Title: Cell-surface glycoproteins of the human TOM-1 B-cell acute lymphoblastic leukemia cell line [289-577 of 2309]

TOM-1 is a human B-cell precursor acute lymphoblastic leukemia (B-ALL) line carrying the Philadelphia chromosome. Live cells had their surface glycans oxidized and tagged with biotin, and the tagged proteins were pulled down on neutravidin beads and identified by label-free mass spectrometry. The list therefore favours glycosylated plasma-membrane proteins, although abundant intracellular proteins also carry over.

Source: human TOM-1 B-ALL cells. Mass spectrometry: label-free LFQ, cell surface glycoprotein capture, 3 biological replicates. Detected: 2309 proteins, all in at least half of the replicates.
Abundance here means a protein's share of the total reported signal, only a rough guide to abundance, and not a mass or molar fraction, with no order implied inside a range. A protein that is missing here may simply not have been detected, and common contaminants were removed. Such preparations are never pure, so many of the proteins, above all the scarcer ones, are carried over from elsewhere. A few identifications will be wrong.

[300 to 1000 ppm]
ANXA2/ANXA2P2
ATP1A3
ATP2B4
ATP7A
CALU
CCT3
CD22
COPA
COPB1
COX4I1
COX5A
DDX39A
DDX5
DKC1
DSP
ELFN2
ESYT2
FAM171A1
FASN
FBL
GALNT1
GALNT2
GLG1
H1-2
HADHA
HADHB
HSD17B12
HSD17B4
HSPE1
HUWE1
IARS1
ICOSLG
IDH2
INPP5D
LARS1
LCP1
LILRB1
LMNB1
MCM6
MILR1
MKI67
MOGS
MSN
MT-CO2
MTCH2
MYL6
NAT10
NCL
NOP58
NPC1
NUCB1
NUP210
PDGFRB
PDIA4
PFKP
PGK1
PLVAP
PRPF8
RAB1B
RCN2
RFTN1
RNF213
RPL10A
RPL13A
RPL15
RPL18
RPL18A
RPL37A
RPL8
RPS20
RPS27
RPS4X
RPS7
SCARB2
SFXN1
SHMT2
SLC12A6
SLC7A6
SMC1A
SMC3
SNAP23
SORL1
SPTAN1
SPTBN1
STOML2
STT3A
SUN2
TCP1
TECR
TLN1
TMED10
TOP2A
TPM4
TRAP1
TRPM2
TXNDC5
XPO1
XRCC5
YWHAQ

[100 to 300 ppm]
ABCE1
ACAA2
ACAT1
ACTN1
ACTN4
ADAM22
ADCY3
ADCY9
ADGRA3
ALDOA
ANPEP
APMAP
ARF1/ARF3
ARF5
ARHGEF2
ATAD3A
ATM
ATP11B
ATP13A3
ATP2A2
ATP8A1
BMPR2
BTN3A1
C1QBP
C2CD5
CAT
CCAR2
CCT2
CCT4
CCT5
CCT6A
CCT8
CD151
CDK1
CELSR2
CKAP4
CLDND1
COPG1
CPM
CPT1A
CPVL
CSE1L
CTBP1
CTSC
CYC1
CYFIP2
DARS1
DCBLD2
DDX17
DDX21
DDX24
DDX3X/DDX3Y
DHX15
DHX9
DLAT
DLST
DOCK11
ECE1
EEF1G
EFTUD2
EIF4A1
ELAVL1
EMC1
ERGIC1
ERLIN2
ESYT1
FAM171A2
FCER2
FLOT1
FLOT2
FZD6
GCN1
GFPT1
GGH
GNB1
GOLIM4
GTF2I
GTPBP4
HCFC1
HNRNPA0
HNRNPA1/HNRNPA1L2
HNRNPA2B1
HNRNPA3
HNRNPC
HNRNPD
HNRNPF
HNRNPL
HNRNPUL1
IFNGR1
IGLL1
IQGAP1
JAK1
KPNB1
LRP6
M6PR
MACROH2A1
MAGT1
MAN2B1
MARS1
MATR3
MCM4
MCM5
MPZL1
MRC1
MS4A1
MYBBP1A
MYO18A
MYO5A
NAMPT
NCKAP1L
NCLN
NCSTN
NDUFA9
NDUFS1
NONO
NUP205
NUP93
OGDH
OPA1
ORAI1
PABPC1/PABPC3
PACC1
PAICS
PANX1
PCBP1
PCMT1
PDCD6IP
PDS5B
PLXNB1
PODXL
PPP1CA
PRKCSH
PRPF40A
PXDN
RANBP2
RAP1A
RARS1
RBBP4
RCN1
RNF149
RPL12
RPL14
RPL27
RPL32
RPL34
RPL35A
RPL38
RPL5
RPL9
RPS13
RPS18
RPS27L
S1PR4
SCAMP3
SDCBP
SLC19A1
SLC20A2
SLC25A11
SLC26A6
SLC30A1
SLC43A1
SLC5A6
SLCO2B1
SNRNP200
SNRPD1
SPATS2L
SRRM2
SYNCRIP
SYPL1
TBC1D15
TESC
TFAM
TM9SF3
TMC6
TMC8
TMED7
TMED9
TMEM237
TNFRSF13C
TOP1
TRPM7
TSPAN14
UBASH3B
UGGT1
VARS1
VCP
VPS13C
XRCC6
YWHAZ
ZNF512